Mus musculus Babam2, BRISC and BRCA1-A complex member 2

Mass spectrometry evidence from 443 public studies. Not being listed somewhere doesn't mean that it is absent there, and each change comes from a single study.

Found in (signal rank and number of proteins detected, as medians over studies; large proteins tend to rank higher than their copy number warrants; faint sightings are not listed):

  reticulocytes [no. 850 of 2500 (1 study)]
  Hoxb8-derived macrophages [no. 1200 of 5100 (2 studies, 980 to 1500)]
  preosteoclasts [no. 1400 of 5600 (1 study)]
  fetal liver HSPCs [no. 1200 of 3800 (1 study)]
  activated CD4+ T cells [no. 1300 of 4600 (2 studies, 790 to 1900)]
  primary myoblasts [no. 1600 of 6000 (1 study)]
  IMG microglial cells [no. 1900 of 7700 (2 studies, 1200 to 2500)]
  activated B cells [no. 1900 of 7800 (2 studies, 950 to 2900)]
  lens fiber cells [no. 1100 of 2300 (1 study)]
  bEnd.3 cells [no. 1700 of 5300 (2 studies, 1600 to 1800)]
  mini-oocytes [no. 1900 of 6000 (1 study)]
  pancreatic islets [no. 2000 of 7200 (4 studies, 1400 to 3300)]
  cultured microglia [no. 2000 of 7000 (1 study)]
  peritoneal macrophages [no. 2000 of 6800 (1 study)]
  mast cells [no. 2000 of 6600 (1 study)]
  Hoxb8 progenitor cells [no. 1700 of 4800 (1 study)]
  macrophages [no. 1900 of 5500 (2 studies)]
  hepatoma cells [no. 2400 of 8600 (1 study)]
  blood progenitor cells [no. 2300 of 8300 (1 study)]
  CD4+ T cells [no. 2200 of 7100 (7 studies, 1700 to 3200)]
  lymph node T cells [no. 2100 of 7000 (1 study)]
  T cells [no. 2000 of 6100 (3 studies, 1900 to 2900)]
  neocortex [no. 1800 of 5100 (1 study)]
  AML cells [no. 1900 of 5600 (1 study)]
  hypothalamus [no. 2100 of 6700 (4 studies, 1900 to 2400)]
  bone marrow-derived macrophages [no. 2000 of 5600 (10 studies, middle half 1800 to 2600)]
  BMA3.1A7 cells [no. 1900 of 5500 (1 study)]
  immortalized bone marrow-derived macrophages [no. 1900 of 5400 (2 studies, 1800 to 2000)]
  subcutaneous white adipose tissue [no. 2300 of 6900 (2 studies, 1700 to 2800)]
  paw skin [no. 2300 of 6900 (2 studies, 1600 to 3000)]
  bone marrow inflammatory monocytes [no. 2300 of 6700 (1 study)]
  B cells [no. 2200 of 6000 (3 studies, 2200 to 2300)]
  frontal cortex [no. 2100 of 5400 (2 studies, 1600 to 2600)]
  microglia [no. 2200 of 6100 (8 studies, middle half 2000 to 2800)]
  marginal zone B cells [no. 2000 of 4900 (1 study)]
  splenic marginal zone B cells [no. 2000 of 4900 (1 study)]
  cardiac outflow tract [no. 2300 of 6200 (1 study)]
  spleen B cells [no. 2200 of 5900 (2 studies, 1800 to 2600)]
  splenic red pulp macrophages [no. 2300 of 6400 (1 study)]
  kidney glomerulus [no. 2700 of 8800 (1 study)]
  spleen [no. 2500 of 7500 (9 studies, middle half 2400 to 3000)]
  naive CD4+ T cells [no. 1800 of 3800 (3 studies, 1400 to 2100)]
  RAW264.7 cells [no. 2100 of 5300 (3 studies, 1900 to 2300)]
  lung fibroblasts [no. 2500 of 7100 (1 study)]
  spleen T cells [no. 1700 of 3300 (1 study)]
  Hoxb8-derived neutrophils [no. 1800 of 3900 (1 study)]
  BV-2 cells [no. 2500 of 7100 (2 studies, 2300 to 2600)]
  lung neutrophils [no. 1900 of 4200 (1 study)]
  B16 cells [no. 2200 of 5600 (1 study)]
  dentate gyrus [no. 2100 of 4700 (1 study)]
  C2C12 cells [no. 2600 of 7200 (1 study)]
  spinal cord [no. 2300 of 5400 (2 studies, 1700 to 2800)]
  bone marrow-derived macrophages (Mus musculus with Mycobacterium avium) [no. 1400 of 2100 (1 study)]
  pericytes [no. 2200 of 5000 (1 study)]
  Neuro-2a cells [no. 2600 of 7200 (2 studies, 2000 to 3200)]
  MutuDC cells [no. 2500 of 6400 (1 study)]
  cytotoxic T cells [no. 2500 of 6600 (5 studies, 2100 to 2900)]
  gonadal white adipocytes [no. 2700 of 7600 (1 study)]
  glomeruli [no. 3100 of 9700 (1 study)]
  nucleus accumbens [no. 2300 of 5400 (1 study)]
  spinal cord macrophages [no. 2900 of 8400 (1 study)]
  Th2 cells [no. 2700 of 7200 (2 studies, 2500 to 2800)]
  nucleus pulposus [no. 2100 of 4300 (1 study)]
  podocytes [no. 2700 of 7400 (1 study)]
  bone marrow [no. 2500 of 6200 (3 studies, 1800 to 4100)]
  calvarial osteoblasts [no. 2200 of 4800 (1 study)]
  thoracic aorta [no. 2900 of 7900 (1 study)]
  gastruloids [no. 2300 of 5000 (1 study)]
  muscle stem cells [no. 2500 of 5900 (2 studies, 2200 to 2700)]
  LLC cells [no. 2400 of 5500 (1 study)]
  natural killer cells [no. 2200 of 4600 (2 studies, 1800 to 2600)]
  primary neurons [no. 3100 of 9200 (1 study)]
  cerebral cortex [no. 2700 of 6700 (8 studies, middle half 2100 to 2900)]
  preMegE bone marrow progenitors [no. 2100 of 4200 (1 study)]
  CD8+ T cells [no. 2700 of 6700 (11 studies, middle half 2400 to 3300)]
  NCU10K cells [no. 2000 of 3600 (1 study)]
  brown adipose tissue [no. 2400 of 5300 (6 studies, 1500 to 3600)]
  lung adenocarcinoma cells [no. 2500 of 5500 (1 study)]
  cancer-associated fibroblasts [no. 2500 of 5500 (1 study)]
  dorsal root ganglion [no. 3000 of 7900 (3 studies, 2800 to 4400)]
  bone marrow monocytes [no. 2100 of 4100 (1 study)]
  B16-F10 cells [no. 2900 of 7400 (1 study)]
  AML12 cells [no. 2500 of 5800 (2 studies, 2200 to 2900)]
  Paneth cells [no. 2300 of 4600 (1 study)]
  stomach [no. 3000 of 8000 (2 studies, 2400 to 3700)]
  liver-recruited macrophages [no. 2300 of 4600 (1 study)]
  subcutaneous adipose tissue [no. 3100 of 8700 (1 study)]
  bone marrow-derived dendritic cells [no. 1900 of 3200 (1 study)]
  embryonic fibroblasts [no. 2700 of 6500 (17 studies, middle half 2300 to 3200)]
  thymus [no. 3000 of 7900 (2 studies, 2900 to 3200)]
  Th17 cells [no. 2300 of 4600 (2 studies, 2000 to 2600)]
  preCFU-E bone marrow progenitors [no. 2300 of 4400 (1 study)]
  midbrain [no. 2400 of 5100 (1 study)]
  quadriceps muscle [no. 2400 of 4700 (2 studies, 2200 to 2500)]
  pluripotent stem cells [no. 2900 of 7000 (1 study)]
  head [no. 2600 of 5800 (1 study)]
  embryo [no. 2500 of 5400 (2 studies, 2000 to 3100)]
  alveolar macrophages [no. 2200 of 4000 (1 study)]
  peripheral nerve [no. 1900 of 2900 (1 study)]
  lung [no. 2800 of 6600 (9 studies, middle half 2500 to 3100)]
  somites [no. 3000 of 7500 (1 study)]
  spermatogonia [no. 2700 of 5900 (2 studies, 2100 to 3200)]
  naive CD8+ T cells [no. 2400 of 4700 (2 studies, 2200 to 2600)]
  colon [no. 3300 of 8800 (3 studies, 2700 to 3500)]
  cerebellum [no. 2900 of 6600 (5 studies, 1800 to 3800)]
  sperm [no. 2400 of 4600 (2 studies, 2300 to 2500)]
  activated splenocytes [no. 2500 of 5000 (1 study)]
  lung tumor [no. 2600 of 5500 (1 study)]
  Paneth cells (Mus musculus with Salmonella enterica) [no. 2400 of 4600 (1 study)]
  anterior presomitic mesoderm [no. 3100 of 7500 (1 study)]
  spinal cord stem cell cultures [no. 3100 of 7700 (1 study)]
  epididymal white adipose tissue [no. 2800 of 6200 (3 studies, 2700 to 3300)]
  late 1-cell embryo [no. 2600 of 5200 (2 studies, 2400 to 2800)]
  mIMCD-3 cells [no. 2500 of 5100 (2 studies, 2400 to 2600)]
  synovial fluid cells [no. 2000 of 3100 (1 study)]
  cortex [no. 2300 of 4200 (1 study)]
  liver endothelial cells [no. 2300 of 4100 (1 study)]
  brain [no. 2800 of 6100 (25 studies, middle half 2500 to 3700)]
  visceral adipose tissue [no. 3400 of 8700 (1 study)]
  posterior presomitic mesoderm [no. 3100 of 7400 (1 study)]
  hippocampus [no. 2600 of 5200 (23 studies, middle half 2100 to 3200)]
  NIH-3T3 cells [no. 2500 of 4900 (5 studies, 1900 to 3900)]
  thalamus [no. 3400 of 8800 (1 study)]
  testis [no. 3100 of 7200 (5 studies, 3100 to 4000)]
  immortalized macrophages [no. 2600 of 4900 (1 study)]
  pancreas [no. 3200 of 7400 (2 studies, 2600 to 3800)]
  kidney [no. 2900 of 6300 (12 studies, middle half 2700 to 3300)]
  bone marrow neutrophils [no. 2400 of 4000 (3 studies, 1900 to 2400)]
  late 2-cell embryo [no. 2700 of 5200 (2 studies, 2300 to 3000)]
  γδT17 cells [no. 2900 of 6100 (1 study)]
  liver [no. 2700 of 5400 (56 studies, middle half 2200 to 3000)]
  ovary [no. 3100 of 6900 (2 studies, 3000 to 3300)]
  kidney medullary cells [no. 2500 of 4200 (1 study)]
  lens [no. 2100 of 3000 (2 studies, 2000 to 2200)]
  right ventricle [no. 2600 of 4800 (2 studies, 2000 to 3200)]
  round spermatids [no. 3000 of 6100 (2 studies, 2600 to 3300)]
  hippocampal neurons [no. 3300 of 7300 (2 studies, 2700 to 3800)]
  hippocampal graft (Homo sapiens with Mus musculus) [no. 3400 of 7600 (1 study)]
  brain endothelial cells [no. 3100 of 6400 (2 studies, 2700 to 3400)]
  pancreatic cancer organoids [no. 2700 of 5100 (1 study)]
  MII oocytes [no. 2800 of 5200 (2 studies, 2600 to 3000)]
  striatum [no. 2900 of 5700 (7 studies, 1700 to 4300)]
  fibroblasts [no. 3100 of 6400 (2 studies, 2600 to 3600)]
  embryonic cerebral cortex [no. 3000 of 6200 (2 studies, 2900 to 3100)]
  spinal cord neural stem cells [no. 2800 of 5400 (1 study)]
  Ba/F3 cells [no. 2700 of 4900 (3 studies, 2000 to 3000)]
  skeletal muscle [no. 2900 of 5600 (4 studies, 2000 to 3400)]
  N9 microglia [no. 3100 of 6300 (1 study)]
  peritoneal mast cells [no. 2700 of 4700 (1 study)]
  cecum [no. 2500 of 4200 (1 study)]
  neuroblastoma tumor [no. 3500 of 8200 (2 studies, 3200 to 3900)]
  cortico-hippocampal neurons [no. 2400 of 3800 (1 study)]
  corpus callosum [no. 2800 of 5100 (2 studies, 2600 to 3100)]
  cortical neurons [no. 3000 of 5800 (6 studies, 1800 to 3600)]
  embryonic stem cells [no. 2900 of 5300 (19 studies, middle half 2700 to 3300)]
  muscle [no. 2400 of 3500 (1 study)]
  gastric epithelial cells [no. 2700 of 4400 (1 study)]
  intestinal organoids [no. 2900 of 5300 (2 studies, 2700 to 3200)]
  colon (Mus musculus with Citrobacter rodentium) [no. 2800 of 4700 (1 study)]
  prefrontal cortex [no. 3000 of 5600 (4 studies, 2300 to 3700)]
  T-cell blasts [no. 2600 of 4100 (1 study)]
  NSC-34 cells [no. 3200 of 6300 (1 study)]
  heart [no. 2900 of 5200 (10 studies, middle half 2700 to 3500)]
  cortical cultures [no. 2700 of 4200 (1 study)]
  LM3 cells [no. 3100 of 5800 (1 study)]
  glomerular endothelial cells [no. 2600 of 4000 (1 study)]
  sciatic nerve [no. 3300 of 6400 (5 studies, 1800 to 4600)]
  intestinal epithelial cells [no. 3500 of 7300 (1 study)]
  GT1-7 cells [no. 2500 of 3700 (1 study)]
  spermatocytes [no. 3500 of 7000 (1 study)]
  J774A.1 cells [no. 3200 of 5900 (1 study)]
  adipose tissue [no. 3400 of 6500 (1 study)]
  embryo head [no. 3600 of 7400 (1 study)]
  blood myeloid cells [no. 3300 of 6000 (1 study)]
  ML-1 cells [no. 3500 of 7000 (1 study)]
  cortical astrocytes [no. 3400 of 6500 (1 study)]
  skin fibroblasts [no. 3100 of 5400 (1 study)]
  blastocyst [no. 3100 of 5200 (2 studies, 3000 to 3200)]
  Hepa 1-6 cells [no. 3800 of 7800 (1 study)]
  pancreatic epithelial cells [no. 3100 of 5400 (1 study)]
  reprogrammed hepatocytes [no. 2700 of 3800 (1 study)]
  peritoneal exudate cells [no. 3000 of 4700 (1 study)]
  iKras PDAC cells [no. 3100 of 5100 (1 study)]
  MIN6 cells [no. 4000 of 8300 (1 study)]
  small intestine [no. 3600 of 6900 (1 study)]
  gastrocnemius muscle [no. 2800 of 4100 (3 studies, 2300 to 3000)]
  retina [no. 3400 of 5900 (6 studies, 2600 to 4000)]
  colon epithelial cells [no. 3700 of 6800 (3 studies, 2100 to 3900)]
  left ventricle [no. 3100 of 4800 (3 studies, 2000 to 3300)]
  cortical GFP-negative cells [no. 3100 of 4700 (1 study)]
  small cell lung cancer cells [no. 3400 of 5700 (1 study)]
  tenocytes [no. 3600 of 6200 (1 study)]
  CGR8 cells [no. 3600 of 6000 (1 study)]
  distal colon [no. 3600 of 6000 (1 study)]
  pancreatic cancer cells [no. 4000 of 7100 (1 study)]
  hematopoietic progenitor cells [no. 3800 of 6600 (1 study)]
  hepatocytes [no. 4000 of 7100 (2 studies, 4000 to 4100)]
  forearm bone [no. 3900 of 6400 (1 study)]
  liver sinusoidal endothelial cells [no. 3900 of 6500 (1 study)]
  glomerulus [no. 3900 of 6300 (3 studies, 3700 to 4700)]
  kidney tubules [no. 4000 of 6600 (1 study)]
  proximal colon [no. 3800 of 5900 (1 study)]
  ileum [no. 3900 of 6100 (1 study)]
  E0771 cells [no. 3900 of 6000 (1 study)]
  intestine [no. 4600 of 7800 (2 studies, 4000 to 5200)]
  forebrain [no. 4600 of 7600 (1 study)]
  femur [no. 4300 of 6200 (1 study)]
  pelvis [no. 4300 of 6100 (1 study)]
  mammary xenograft tumor (Homo sapiens with Mus musculus) [no. 5000 of 8100 (1 study)]

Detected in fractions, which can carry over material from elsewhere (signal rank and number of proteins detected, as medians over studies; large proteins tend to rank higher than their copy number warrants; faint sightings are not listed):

  bone marrow, cytoplasm [no. 1400 of 7300 (1 study)]
  mesothelial cells, cytosol [no. 1200 of 4200 (1 study)]
  hippocampus, cytosol [no. 1900 of 7800 (1 study)]
  cortical neuron soma, soma [no. 1600 of 5800 (1 study)]
  cerebral cortex, cytosol [no. 2000 of 8200 (1 study)]

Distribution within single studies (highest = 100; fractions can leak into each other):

  paw skin 100, sciatic nerve 32, dorsal spinal cord 29, dorsal root ganglion 23
  fractions of neural stem cells: cytosol 100, whole 55, nucleus 20
  fractions of 4T1 cells: large extracellular vesicles 100, 2800 g pellet 92, small extracellular vesicles 83, blebbisomes 38

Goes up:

  rapamycin vs no rapamycin, both with anti-IgM + anti-CD40 + IL-4 [primary B cells from mouse lymph nodes, activated in culture]: 1.6-fold (n=3)
  DSS colitis day 10 vs healthy [decellularized extracellular matrix of colon from mice]: 1.6-fold (n=5)
  XO vs XX wild type [female 1.8 XX mouse embryonic stem cells]: 1.5-fold (n=6)
  medium from Atg7 knockout adipocytes vs medium from wild type adipocytes, both on high-fat diet [medium conditioned for 24 h by gonadal white adipose tissue adipocytes from high-fat-diet-fed mice]: 1.7-fold (n=4)
  NPLC0393 vs no NPLC0393, both with CCl4 [liver of male C57BL/6 mice]: 1.5-fold (n=3)
  hepatocyte-specific Atg7 knockout vs control [cytoplasmic fraction of livers from 3-month-old C57BL/6 mice]: 2.1-fold
  hepatocyte Atg7 knockout with p62 S351A vs control [cytoplasmic fraction of livers from 3-month-old C57BL/6 mice]: 1.5-fold
  APP NL-G-F knock-in vs wild type, 12 months old [CD11b-positive microglia isolated from cerebrum of mice]: 1.7-fold (n=3)

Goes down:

  activated vs naive [primary B cells from mouse lymph nodes]: 2.2-fold (n=3)
  anti-CD40 (40 h) vs naive [B cells purified from lymph nodes of adult C57BL/6 mice]: 1.6-fold (n=3)
  anti-CD40 + IL-4 (40 h) vs naive [B cells purified from lymph nodes of adult C57BL/6 mice]: 1.7-fold (n=3)
  anti-IgM (40 h) vs naive [B cells purified from lymph nodes of adult C57BL/6 mice]: 2-fold (n=3)
  anti-IgM + anti-CD40 (40 h) vs naive [B cells purified from lymph nodes of adult C57BL/6 mice]: 2-fold (n=3); this study has 2 more such comparisons
  CRM12 C. rodentium-attached cells (6 dpi) vs uninfected [EpCAM+ colonic epithelial cells sorted from distal colon of C57BL/6 mice]: 1.3-fold (n=3)
  LPS (6 h) vs untreated [immortalized mouse macrophages (wild type)]: 1.6-fold (n=3)
  LPS (24 h) vs untreated [immortalized mouse macrophages (wild type)]: 1.5-fold (n=3)
  Slc6a6 (TauT) knockout vs wild type [Lin-negative leukemia stem cells sorted from spleens of leukemic mice]: 1.6-fold (n=5)
  osmotic stress (sucrose 450 mosm/L, 24 h) vs control medium, both Bpgm knockdown [mouse embryonic fibroblast (MEF) cells]: 3-fold (n=5)
  valinomycin vs vehicle [mouse NIH-3T3 fibroblasts]: 1.7-fold (n=3)
  postnatal day 5 vs day 2 [oocytes isolated from mouse ovaries]: 1.9-fold (n=6)

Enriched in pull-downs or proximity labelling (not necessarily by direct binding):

  R3 peptide pull-down vs A3 control peptide pull-down [pull-downs with biotinylated peptides from sciatic nerve axoplasm of mice]: quantified only in R3 peptide (n=3)
  R4 peptide pull-down vs N4 control peptide pull-down [pull-downs with biotinylated peptides from sciatic nerve axoplasm of mice]: quantified only in R4 peptide (n=3)

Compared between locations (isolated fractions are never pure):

  nucleus vs whole cell input [mouse neural stem cells]: 2.7-fold lower (n=4)
  nucleus vs cytosol [mouse neural stem cells]: 5.2-fold lower (n=4)
  pDC vs cDC2 [Mus musculus]: 1.5-fold lower (n=4)
  exosomes vs parental cell lysate [Mus musculus T-cell blasts]: 1.9-fold higher (n=3)
  thymus vs spleen [Mus musculus]: 1.6-fold lower (n=3)

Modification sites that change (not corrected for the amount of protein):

  S15 and/or S19 and/or S20 phosphorylation (Q8K3W0): hepatocyte Lkb1 knockout vs wild type, fasted [liver of adult male fasted mice with inducible hepatocyte-specific Lkb1 deletion or Cre-negative Lkb1 flox littermate controls]: quantified only in Lkb1 KO fasted (n=4)
  S350 phosphorylation (Q8K3W0): 450 mOsm/l medium vs 350 mOsm/l control, both at 37 °C [quiescent primary lung fibroblasts from mice, grown to confluence in culture]: 1.4-fold lower (n=2)
  S350 phosphorylation (Q8K3W0): 32 °C vs 37 °C, both in 350 mOsm/l medium [quiescent primary lung fibroblasts from mice, grown to confluence in culture]: 1.4-fold higher (n=2)